# Bmp3 Bone morphogenetic protein 3, Mus musculus

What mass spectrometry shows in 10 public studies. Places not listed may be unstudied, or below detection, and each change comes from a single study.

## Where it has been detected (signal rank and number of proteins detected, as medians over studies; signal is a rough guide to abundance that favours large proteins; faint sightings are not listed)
pancreas | no. 2000 of 7900 (1 study)
thoracic aorta | no. 2300 of 7900 (1 study)
primary neurons | no. 3500 of 9200 (1 study)
podocytes | no. 4600 of 7400 (1 study)
lung | no. 5500 of 8300 (2 studies, 4200 to 6700)
cortical neurons | no. 5700 of 8600 (1 study)

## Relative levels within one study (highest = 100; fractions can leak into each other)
liver 100, kidney 36, brain 21

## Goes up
cerebrospinal fluid of 3-month-old C57BL/6J mice | pexidartinib (PLX3397) microglia depletion vs untreated control | 2-fold (n=9)
EpCAM+ colonic epithelial cells sorted from distal colon of C57BL/6 mice | C. rodentium-attached vs non-attached cells, CRM12 infection at 6 dpi | 1.9-fold (n=3)
lung tissue of mice | bleomycin-induced fibrosis at day 28 vs healthy day 0 | 2-fold (n=4)

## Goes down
EpCAM+ colonic epithelial cells sorted from distal colon of C57BL/6 mice | wild-type C. rodentium-attached cells (6 dpi) vs uninfected | 3.1-fold (n=3)
EpCAM+ colonic epithelial cells sorted from distal colon of C57BL/6 mice | CRM12 C. rodentium-attached cells (6 dpi) vs uninfected | 1.9-fold (n=3)

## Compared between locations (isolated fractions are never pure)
Mus musculus | kidney vs brain | 1.7-fold higher (n=2)
Mus musculus | liver vs brain | 4.8-fold higher (n=2)